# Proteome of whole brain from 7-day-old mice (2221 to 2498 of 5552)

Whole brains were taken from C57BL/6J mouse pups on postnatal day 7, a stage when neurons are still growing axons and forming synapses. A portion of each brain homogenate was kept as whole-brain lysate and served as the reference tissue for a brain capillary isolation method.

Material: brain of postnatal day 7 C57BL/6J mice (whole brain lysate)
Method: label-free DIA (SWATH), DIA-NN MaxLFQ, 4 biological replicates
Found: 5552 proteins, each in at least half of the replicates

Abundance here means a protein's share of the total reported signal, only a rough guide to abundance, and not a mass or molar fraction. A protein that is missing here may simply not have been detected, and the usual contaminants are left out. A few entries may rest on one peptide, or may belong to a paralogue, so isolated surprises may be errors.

2221. Dip2b, Disco-interacting protein 2 homolog B [Q3UH60] [51 ppm]
2222. Ythdf1/Ythdf3/Ythdf2, YTH domain-containing family protein 1 [P59326] [51 ppm]
2223. Cope, Coatomer subunit epsilon [O89079] [51 ppm]
2224. Tsr2, Pre-rRNA-processing protein TSR2 homolog [Q8C8T8] [51 ppm]
2225. Nans, N-acetylneuraminate-9-phosphate synthase [Q99J77] [51 ppm]
2226. Sugt1, Protein SGT1 homolog [Q9CX34] [51 ppm]
2227. Nfs1, Cysteine desulfurase [Q9Z1J3] [51 ppm]
2228. Rnpep, Aminopeptidase B [Q8VCT3] [51 ppm]
2229. Scai, Protein SCAI [Q8C8N2] [51 ppm]
2230. Lgalsl, Galectin-related protein [Q8VED9] [51 ppm]
2231. Ampd2, AMP deaminase 2 [Q9DBT5] [51 ppm]
2232. Lypla1, Acyl-protein thioesterase 1 [P97823] [51 ppm]
2233. Cul1, Cullin-1 [Q9WTX6] [51 ppm]
2234. Agps, Alkyldihydroxyacetonephosphate synthase, peroxisomal [Q8C0I1] [51 ppm]
2235. Apeh, Acylamino-acid-releasing enzyme [Q8R146] [51 ppm]
2236. Plppr2, Phospholipid phosphatase-related protein type 2 [Q8VCY8] [51 ppm]
2237. Gsn, Gelsolin [P13020] [50 ppm]
2238. Mrpl9, Large ribosomal subunit protein bL9m [Q99N94] [50 ppm]
2239. Pon2, Serum paraoxonase/arylesterase 2 [Q62086] [50 ppm]
2240. Maged2, MAGE family member D2 [Q9ER67] [50 ppm]
2241. Nme3, Nucleoside diphosphate kinase 3 [Q9WV85] [50 ppm]
2242. Naip6, Baculoviral IAP repeat-containing protein 1f [Q9JIB6] [50 ppm]
2243. Cpne1, Copine-1 [Q8C166] [50 ppm]
2244. Mrpl46, Large ribosomal subunit protein mL46 [Q9EQI8] [50 ppm]
2245. Pdcd5, Programmed cell death protein 5 [P56812] [50 ppm]
2246. Ablim1, Actin-binding LIM protein 1 [Q8K4G5] [50 ppm]
2247. Nav1, Neuron navigator 1 [Q8CH77] [50 ppm]
2248. Nudt10/Nudt11, Diphosphoinositol polyphosphate phosphohydrolase 3-alpha [P0C027] [50 ppm]
2249. Madd, MAP kinase-activating death domain protein [Q80U28] [50 ppm]
2250. Ppa2, Inorganic pyrophosphatase 2, mitochondrial [Q91VM9] [50 ppm]
2251. Kidins220, Kinase D-interacting substrate 220 [E9Q9B7] [50 ppm]
2252. Luc7l3, Luc7-like protein 3 [Q5SUF2] [50 ppm]
2253. Kcna3/Kcna2, Potassium voltage-gated channel subfamily A member 3 [P16390] [50 ppm]
2254. Lclat1, Lysocardiolipin acyltransferase 1 [Q3UN02] [50 ppm]
2255. Sbds, Ribosome maturation protein SBDS [P70122] [50 ppm]
2256. Rab31, Ras-related protein Rab-31 [Q921E2] [50 ppm]
2257. Clstn1, Calsyntenin-1 [Q9EPL2] [50 ppm]
2258. Astn1, Astrotactin-1 [Q61137] [50 ppm]
2259. Smarcc2, SWI/SNF complex subunit SMARCC2 [Q6PDG5] [50 ppm]
2260. Ppp1r9a, Protein phosphatase 1, regulatory subunit 9A [H3BJD6] [50 ppm]
2261. Coa7, Cytochrome c oxidase assembly factor 7 [Q921H9] [50 ppm]
2262. Tagln2, Transgelin-2 [Q9WVA4] [50 ppm]
2263. Cntn2, Contactin-2 [Q61330] [50 ppm]
2264. Carhsp1, Calcium-regulated heat stable protein 1 [Q9CR86] [50 ppm]
2265. Nup93, Nuclear pore complex protein Nup93 [Q8BJ71] [50 ppm]
2266. Hdhd2, Haloacid dehalogenase-like hydrolase domain-containing protein 2 [Q3UGR5] [50 ppm]
2267. Cdh8, Cadherin-8 [P97291] [49 ppm]
2268. Mrps30, Large ribosomal subunit protein mL65 [Q9D0G0] [49 ppm]
2269. Pabpc4, Polyadenylate-binding protein [Q6PHQ9] [49 ppm]
2270. Eif2b3, Eukaryotic translation initiation factor 2B, subunit 3 [B1AUN2] [49 ppm]
2271. Txnrd2, Thioredoxin reductase 2, mitochondrial [Q9JLT4] [49 ppm]
2272. Akap12, A-kinase anchor protein 12 [Q9WTQ5] [49 ppm]
2273. Isca2, Iron-sulfur cluster assembly 2 homolog, mitochondrial [Q9DCB8] [49 ppm]
2274. Ankfy1, Rabankyrin-5 [Q810B6] [49 ppm]
2275. Tmem150c, Transmembrane protein 150C [Q8C8S3] [49 ppm]
2276. Acsl4, Long-chain-fatty-acid--CoA ligase 4 [Q9QUJ7] [49 ppm]
2277. Rab6b, Ras-related protein Rab-6B [P61294] [49 ppm]
2278. Arl15, ADP-ribosylation factor-like protein 15 [Q8BGR6] [49 ppm]
2279. G6pdx, Glucose-6-phosphate 1-dehydrogenase X [Q00612] [49 ppm]
2280. Mrps16, Small ribosomal subunit protein bS16m [Q9CPX7] [49 ppm]
2281. Tenm2, Teneurin-2 [Q9WTS5] [49 ppm]
2282. Api5, Apoptosis inhibitor 5 [O35841] [49 ppm]
2283. Thop1, Thimet oligopeptidase [Q8C1A5] [49 ppm]
2284. Srp72, Signal recognition particle subunit SRP72 [F8VQC1] [49 ppm]
2285. Ttc23l, Tetratricopeptide repeat protein 23-like [A6H6E9] [49 ppm]
2286. Apoa1, Apolipoprotein A-I [Q00623] [49 ppm]
2287. Vamp7, Vesicle-associated membrane protein 7 [P70280] [49 ppm]
2288. Chp1, Calcineurin B homologous protein 1 [P61022] [49 ppm]
2289. Slc4a10, Sodium-driven chloride bicarbonate exchanger [Q5DTL9] [49 ppm]
2290. Micu1, Calcium uptake protein 1, mitochondrial [Q8VCX5] [49 ppm]
2291. Rcn1, Reticulocalbin-1 [Q05186] [49 ppm]
2292. Stx16, Syntaxin-16 [Q8BVI5] [49 ppm]
2293. Ahnak, AHNAK nucleoprotein (desmoyokin) [E9Q616] [49 ppm]
2294. Ghitm, Growth hormone-inducible transmembrane protein [Q91VC9] [49 ppm]
2295. Nup210, Nuclear pore membrane glycoprotein 210 [Q9QY81] [49 ppm]
2296. Endog, Endonuclease G, mitochondrial [O08600] [49 ppm]
2297. Tmem230, Transmembrane protein 230 [Q8CIB6] [49 ppm]
2298. Cep164, Centrosomal protein of 164 kDa [Q5DU05] [49 ppm]
2299. Pgap4, GPI-N-acetylgalactosamine transferase PGAP4 [Q91YV9] [49 ppm]
2300. Strn4, Striatin-4 [P58404] [49 ppm]
2301. Mt3, Metallothionein-3 [P28184] [49 ppm]
2302. Aqp1, Aquaporin-1 [Q02013] [49 ppm]
2303. Smyd5, Protein-lysine N-trimethyltransferase SMYD5 [Q3TYX3] [48 ppm]
2304. Bphl, Serine hydrolase BPHL [Q8R164] [48 ppm]
2305. Romo1, Reactive oxygen species modulator 1 [P60603] [48 ppm]
2306. Fam98b, Protein FAM98B [Q80VD1] [48 ppm]
2307. Eif2b4, Translation initiation factor eIF2B subunit delta [Q61749] [48 ppm]
2308. Sbf1, Myotubularin-related protein 5 [Q6ZPE2] [48 ppm]
2309. Rcc1, Regulator of chromosome condensation [Q8VE37] [48 ppm]
2310. Yme1l1, ATP-dependent zinc metalloprotease YME1L1 [O88967] [48 ppm]
2311. Dnajc13, DnaJ heat shock protein family (Hsp40) member C13 [D4AFX7] [48 ppm]
2312. Endod1, Endonuclease domain-containing 1 protein [Q8C522] [48 ppm]
2313. Glrx, Glutaredoxin-1 [Q9QUH0] [48 ppm]
2314. Chmp2a, Charged multivesicular body protein 2a [Q9DB34] [48 ppm]
2315. Sparcl1, SPARC-like protein 1 [P70663] [48 ppm]
2316. Thoc1, THO complex subunit 1 [Q8R3N6] [48 ppm]
2317. Dut, Deoxyuridine 5'-triphosphate nucleotidohydrolase [Q9CQ43] [48 ppm]
2318. Mrps21, Small ribosomal subunit protein bS21m [P58059] [48 ppm]
2319. Tbc1d23, TBC1 domain family member 23 [Q8K0F1] [48 ppm]
2320. Mccc1, Methylcrotonoyl-CoA carboxylase subunit alpha, mitochondrial [Q99MR8] [48 ppm]
2321. Cntn6, Contactin-6 [Q9JMB8] [48 ppm]
2322. Gmds, GDP-mannose 4,6 dehydratase [Q8K0C9] [48 ppm]
2323. Elavl4, ELAV-like protein 4 [Q61701] [48 ppm]
2324. Cdc5l, Cell division cycle 5-like protein [Q6A068] [48 ppm]
2325. Ptcd3, Small ribosomal subunit protein mS39 [Q14C51] [48 ppm]
2326. Mrps22, Small ribosomal subunit protein mS22 [Q9CXW2] [48 ppm]
2327. Inpp1, Inositol polyphosphate 1-phosphatase [P49442] [48 ppm]
2328. Lman2l, VIP36-like protein [P59481] [48 ppm]
2329. Hccs, Holocytochrome c-type synthase [P53702] [48 ppm]
2330. Mrpl28, Large ribosomal subunit protein bL28m [Q9D1B9] [48 ppm]
2331. Crygd/Cryga/Cryge/…, Gamma-crystallin D [P04342] [48 ppm]
2332. Lrfn5, Leucine-rich repeat and fibronectin type-III domain-containing protein 5 [Q8BXA0] [48 ppm]
2333. Atp6ap1, V-type proton ATPase subunit S1 [Q9R1Q9] [48 ppm]
2334. Pygm, Glycogen phosphorylase, muscle form [Q9WUB3] [48 ppm]
2335. Ndel1, Nuclear distribution protein nudE-like 1 [Q9ERR1] [48 ppm]
2336. Stim1, Stromal interaction molecule 1 [P70302] [47 ppm]
2337. Mrpl17, Large ribosomal subunit protein bL17m [Q9D8P4] [47 ppm]
2338. Ecpas, Proteasome adapter and scaffold protein ECM29 [Q6PDI5] [47 ppm]
2339. Golt1b, Vesicle transport protein GOT1B [Q9CR60] [47 ppm]
2340. Emd, Emerin [O08579] [47 ppm]
2341. Pfkp, ATP-dependent 6-phosphofructokinase, platelet type [Q9WUA3] [47 ppm]
2342. Ankle2, Ankyrin repeat and LEM domain-containing protein 2 [Q6P1H6] [47 ppm]
2343. Sorbs2, Sorbin and SH3 domain-containing protein 2 [Q3UTJ2] [47 ppm]
2344. Ubl4a, Ubiquitin-like protein 4A [P21126] [47 ppm]
2345. Ndufaf1, Complex I intermediate-associated protein 30, mitochondrial [Q9CWX2] [47 ppm]
2346. Itga7, Integrin alpha-7 [Q61738] [47 ppm]
2347. Reep1, Receptor expression-enhancing protein 1 [Q8BGH4] [47 ppm]
2348. Gorasp2, Golgi reassembly-stacking protein 2 [Q99JX3] [47 ppm]
2349. Ttll12, Tubulin--tyrosine ligase-like protein 12 [Q3UDE2] [47 ppm]
2350. Edf1, Endothelial differentiation-related factor 1 [Q9JMG1] [47 ppm]
2351. Ptges2, Prostaglandin E synthase 2 [Q8BWM0] [47 ppm]
2352. Ndrg1, Protein NDRG1 [Q62433] [47 ppm]
2353. Mrpl37, Large ribosomal subunit protein mL37 [Q921S7] [47 ppm]
2354. Actl6b/Actl6a, Actin-like protein 6B [Q99MR0] [47 ppm]
2355. Fkbp10, Peptidyl-prolyl cis-trans isomerase FKBP10 [Q61576] [47 ppm]
2356. Ddx42, ATP-dependent RNA helicase DDX42 [Q810A7] [47 ppm]
2357. Ptp4a2/Ptp4a1, Protein tyrosine phosphatase type IVA 2 [O70274] [47 ppm]
2358. Psmg1, Proteasome assembly chaperone 1 [Q9JK23] [47 ppm]
2359. Panx1, Pannexin-1 [Q9JIP4] [47 ppm]
2360. Rbfox2/Rbfox1, RNA binding protein fox-1 homolog 2 [Q8BP71] [47 ppm]
2361. Dynlt3, Dynein light chain Tctex-type 3 [P56387] [47 ppm]
2362. Dlgap4, Disks large-associated protein 4 [B1AZP2] [47 ppm]
2363. Brox, BRO1 domain-containing protein BROX [Q8K2Q7] [47 ppm]
2364. Sez6l2, Seizure 6-like protein 2 [Q4V9Z5] [47 ppm]
2365. Sacs, Sacsin [Q9JLC8] [47 ppm]
2366. Pef1, Peflin [Q8BFY6] [47 ppm]
2367. Huwe1, E3 ubiquitin-protein ligase HUWE1 [Q7TMY8] [47 ppm]
2368. Grm7, Metabotropic glutamate receptor 7 [Q68ED2] [47 ppm]
2369. Jagn1, Protein jagunal homolog 1 [Q5XKN4] [47 ppm]
2370. Ptprf, Receptor-type tyrosine-protein phosphatase F [A2A8L5] [47 ppm]
2371. Sec23ip, SEC23-interacting protein [Q6NZC7] [47 ppm]
2372. Mccc2, Methylcrotonoyl-CoA carboxylase beta chain, mitochondrial [Q3ULD5] [47 ppm]
2373. Dhx57/Dhx29, Putative ATP-dependent RNA helicase DHX57 [Q6P5D3] [46 ppm]
2374. Pnpla8, Calcium-independent phospholipase A2-gamma [Q8K1N1] [46 ppm]
2375. Fam98a/Fam98b, Protein FAM98A [Q3TJZ6] [46 ppm]
2376. Pick1, PRKCA-binding protein [Q62083] [46 ppm]
2377. Fbxo2, F-box only protein 2 [Q80UW2] [46 ppm]
2378. Rabggta, Geranylgeranyl transferase type-2 subunit alpha [Q9JHK4] [46 ppm]
2379. Sez6l, Seizure 6-like protein [Q6P1D5] [46 ppm]
2380. Arf6, ADP-ribosylation factor 6 [P62331] [46 ppm]
2381. Pigu, GPI-anchor transamidase component PIGU [Q8K358] [46 ppm]
2382. Usp15, Ubiquitin carboxyl-terminal hydrolase 15 [Q8R5H1] [46 ppm]
2383. Mrps9, Small ribosomal subunit protein uS9m [Q9D7N3] [46 ppm]
2384. Rmdn1, Regulator of microtubule dynamics protein 1 [Q9DCV4] [46 ppm]
2385. Alpl, Alkaline phosphatase, tissue-nonspecific isozyme [P09242] [46 ppm]
2386. Fbxl16, F-box/LRR-repeat protein 16 [A2RT62] [46 ppm]
2387. Me2, NAD-dependent malic enzyme, mitochondrial [Q99KE1] [46 ppm]
2388. Grin2b, Glutamate receptor ionotropic, NMDA 2B [Q01097] [46 ppm]
2389. Plcxd3, PI-PLC X domain-containing protein 3 [Q8BLJ3] [46 ppm]
2390. Znf706, Zinc finger protein 706 [Q9D115] [46 ppm]
2391. Rragc, Ras-related GTP-binding protein C [Q99K70] [46 ppm]
2392. Robo2, Roundabout homolog 2 [Q7TPD3] [46 ppm]
2393. Slc7a8, Large neutral amino acids transporter small subunit 2 [Q9QXW9] [46 ppm]
2394. Chd4, Chromodomain-helicase-DNA-binding protein 4 [Q6PDQ2] [46 ppm]
2395. Rer1, Protein RER1 [Q9CQU3] [46 ppm]
2396. Gart, Trifunctional purine biosynthetic protein adenosine-3 [Q64737] [46 ppm]
2397. Itgav, Integrin alpha-V [P43406] [46 ppm]
2398. Ciapin1, Anamorsin [Q8WTY4] [46 ppm]
2399. Ubqln1, Ubiquilin-1 [Q8R317] [46 ppm]
2400. Phf14, PHD finger protein 14 [Q9D4H9] [46 ppm]
2401. Arpp19, cAMP-regulated phosphoprotein 19 [P56212] [46 ppm]
2402. Fbxo22, F-box only protein 22 [Q78JE5] [46 ppm]
2403. Lhpp, Phospholysine phosphohistidine inorganic pyrophosphate phosphatase [Q9D7I5] [46 ppm]
2404. Cntnap2, Contactin-associated protein-like 2 [Q9CPW0] [46 ppm]
2405. Maneal, Glycoprotein endo-alpha-1,2-mannosidase-like protein [Q6P1J0] [46 ppm]
2406. Sorcs2, VPS10 domain-containing receptor SorCS2 [Q9EPR5] [46 ppm]
2407. Sult4a1, Sulfotransferase 4A1 [P63046] [46 ppm]
2408. Hddc2, 5'-deoxynucleotidase HDDC2 [Q3SXD3] [45 ppm]
2409. Nid2, Nidogen-2 [O88322] [45 ppm]
2410. Ak4, Adenylate kinase 4, mitochondrial [Q9WUR9] [45 ppm]
2411. Fam177a1, Protein FAM177A1 [Q8BR63] [45 ppm]
2412. Rrbp1, Ribosome-binding protein 1 [Q99PL5] [45 ppm]
2413. Ptprb, Receptor-type tyrosine-protein phosphatase beta [B2RU80] [45 ppm]
2414. Tln1, Talin-1 [P26039] [45 ppm]
2415. Psph, Phosphoserine phosphatase [Q99LS3] [45 ppm]
2416. Ndufa3, NADH dehydrogenase [ubiquinone] 1 alpha subcomplex subunit 3 [Q9CQ91] [45 ppm]
2417. Srpra, Signal recognition particle receptor subunit alpha [Q9DBG7] [45 ppm]
2418. Gabrb2, Gamma-aminobutyric acid receptor subunit beta-2 [P63137] [45 ppm]
2419. Vkorc1l1, Vitamin K epoxide reductase complex subunit 1-like protein 1 [Q6TEK5] [45 ppm]
2420. Mgrn1, E3 ubiquitin-protein ligase MGRN1 [Q9D074] [45 ppm]
2421. Timm22, Mitochondrial import inner membrane translocase subunit Tim22 [Q9CQ85] [45 ppm]
2422. Mtnd4, NADH-ubiquinone oxidoreductase chain 4 [P03911] [45 ppm]
2423. Scn2b, Sodium channel regulatory subunit beta-2 [Q56A07] [45 ppm]
2424. Abhd6, Monoacylglycerol lipase ABHD6 [Q8R2Y0] [45 ppm]
2425. Tlcd3b, Ceramide synthase [Q7TNV1] [45 ppm]
2426. Cpne7, Copine-7 [Q0VE82] [45 ppm]
2427. Prpsap1, Phosphoribosyl pyrophosphate synthase-associated protein 1 [Q9D0M1] [45 ppm]
2428. Nr2f2/Nr2f1, COUP transcription factor 2 [P43135] [45 ppm]
2429. Ei24, Etoposide-induced protein 2.4 [Q61070] [45 ppm]
2430. Col15a1, Collagen alpha-1(XV) chain [O35206] [45 ppm]
2431. Slc39a10, Zinc transporter ZIP10 [Q6P5F6] [45 ppm]
2432. Cul5, Cullin-5 [Q9D5V5] [45 ppm]
2433. Echdc1, Ethylmalonyl-CoA decarboxylase [Q9D9V3] [45 ppm]
2434. Pcdha2, Protocadherin alpha C2 [Q91Y09] [45 ppm]
2435. Mrpl14, Large ribosomal subunit protein uL14m [Q9D1I6] [45 ppm]
2436. Crat, Carnitine O-acetyltransferase [P47934] [45 ppm]
2437. Uba2, SUMO-activating enzyme subunit 2 [Q9Z1F9] [45 ppm]
2438. Tsnax, Translin-associated protein X [Q9QZE7] [45 ppm]
2439. Ubtf, Nucleolar transcription factor 1 [P25976] [45 ppm]
2440. Ppp1r14c, Protein phosphatase 1 regulatory subunit 14C [Q8R4S0] [45 ppm]
2441. Rps27l, Small ribosomal subunit protein eS27-like [Q6ZWY3] [45 ppm]
2442. Smarca4, SWI/SNF-related matrix-associated actin-dependent regulator of chromatin subfamily A member 4 [Q3TKT4] [45 ppm]
2443. Frmd4a, FERM domain-containing protein 4A [Q8BIE6] [45 ppm]
2444. Dusp3, Dual specificity protein phosphatase 3 [Q9D7X3] [45 ppm]
2445. Aimp2, Aminoacyl tRNA synthase complex-interacting multifunctional protein 2 [Q8R010] [45 ppm]
2446. Glyr1, Cytokine-like nuclear factor N-PAC [Q922P9] [45 ppm]
2447. Hcfc1, Host cell factor 1 [Q61191] [45 ppm]
2448. Scg5, Neuroendocrine protein 7B2 [P12961] [45 ppm]
2449. Sec24c, Sec24-related gene family, member C (S. cerevisiae) [G3X972] [44 ppm]
2450. Aplp1, Amyloid beta precursor like protein 1 [Q03157] [44 ppm]
2451. Shisa4, Protein shisa-4 [Q8CA71] [44 ppm]
2452. Acbd3, Golgi resident protein GCP60 [Q8BMP6] [44 ppm]
2453. Tmem9b, Transmembrane protein 9B [Q9JJR8] [44 ppm]
2454. Pdpr, Pyruvate dehydrogenase phosphatase regulatory subunit, mitochondrial [Q7TSQ8] [44 ppm]
2455. Sigmar1, Sigma non-opioid intracellular receptor 1 [O55242] [44 ppm]
2456. Micu3, Calcium uptake protein 3, mitochondrial [Q9CTY5] [44 ppm]
2457. Crkl, Crk-like protein [P47941] [44 ppm]
2458. Trmt112, Multifunctional methyltransferase subunit TRM112-like protein [Q9DCG9] [44 ppm]
2459. Cnot1, CCR4-NOT transcription complex subunit 1 [Q6ZQ08] [44 ppm]
2460. Rem2, GTP-binding protein REM 2 [Q8VEL9] [44 ppm]
2461. Ptgr3, Prostaglandin reductase-3 [Q8BGC4] [44 ppm]
2462. Vps4b/Vps4a, Vacuolar protein sorting-associated protein 4B [P46467] [44 ppm]
2463. Naa10, N-alpha-acetyltransferase 10 [Q9QY36] [44 ppm]
2464. Bckdha, 2-oxoisovalerate dehydrogenase subunit alpha, mitochondrial [P50136] [44 ppm]
2465. Magt1, Dolichyl-diphosphooligosaccharide--protein glycosyltransferase subunit MAGT1 [Q9CQY5] [44 ppm]
2466. Sh3bp1, SH3 domain-binding protein 1 [P55194] [44 ppm]
2467. Rhof, Rho-related GTP-binding protein RhoF [Q8BYP3] [44 ppm]
2468. Mmgt1, ER membrane protein complex subunit 5 [Q8K273] [44 ppm]
2469. Itga6, Integrin alpha-6 [Q61739] [44 ppm]
2470. Psme2, Proteasome activator complex subunit 2 [P97372] [44 ppm]
2471. Mrps27, Small ribosomal subunit protein mS27 [Q8BK72] [44 ppm]
2472. S100a6, Protein S100-A6 [P14069] [44 ppm]
2473. Ssbp3, Single-stranded DNA-binding protein 3 [Q9D032] [43 ppm]
2474. Mrpl18, Large ribosomal subunit protein uL18m [Q9CQL5] [43 ppm]
2475. Fbxo41, F-box only protein 41 [Q6NS60] [43 ppm]
2476. Vcl, Vinculin [Q64727] [43 ppm]
2477. Rasal1, RasGAP-activating-like protein 1 [Q9Z268] [43 ppm]
2478. Abcb7, Iron-sulfur clusters transporter ABCB7, mitochondrial [Q61102] [43 ppm]
2479. Slirp, SRA stem-loop-interacting RNA-binding protein, mitochondrial [Q9D8T7] [43 ppm]
2480. Gnl1, Guanine nucleotide-binding protein-like 1 [P36916] [43 ppm]
2481. Cnih2, Protein cornichon homolog 2 [O35089] [43 ppm]
2482. Arfgap1, ADP-ribosylation factor GTPase-activating protein 1 [Q9EPJ9] [43 ppm]
2483. Ddx21, Nucleolar RNA helicase 2 [Q9JIK5] [43 ppm]
2484. Dap3, Small ribosomal subunit protein mS29 [Q9ER88] [43 ppm]
2485. Stam, Signal transducing adapter molecule 1 [P70297] [43 ppm]
2486. Acss1, Acetyl-coenzyme A synthetase 2-like, mitochondrial [Q99NB1] [43 ppm]
2487. Plch2, 1-phosphatidylinositol 4,5-bisphosphate phosphodiesterase eta-2 [A2AP18] [43 ppm]
2488. Usp24, Ubiquitin carboxyl-terminal hydrolase 24 [B1AY13] [43 ppm]
2489. BC051142, Testis specific basic protein [A2CG24] [43 ppm]
2490. Exosc5, Exosome complex component RRP46 [Q9CRA8] [43 ppm]
2491. Golm2, Protein GOLM2 [Q6P2L7] [43 ppm]
2492. Trappc14, Trafficking protein particle complex subunit 14 [Q3UTZ3] [43 ppm]
2493. Mrpl44, Large ribosomal subunit protein mL44 [Q9CY73] [43 ppm]
2494. Smarcd1/Smarcd3, SWI/SNF-related matrix-associated actin-dependent regulator of chromatin subfamily D member 1 [Q61466] [43 ppm]
2495. Q3UE31, Uncharacterized protein KIAA0930 homolog [43 ppm]
2496. Mtap, S-methyl-5'-thioadenosine phosphorylase [Q9CQ65] [43 ppm]
2497. Atp2c1, Calcium-transporting ATPase type 2C member 1 [Q80XR2] [43 ppm]
2498. Entpd2, Ectonucleoside triphosphate diphosphohydrolase 2 [O55026] [43 ppm]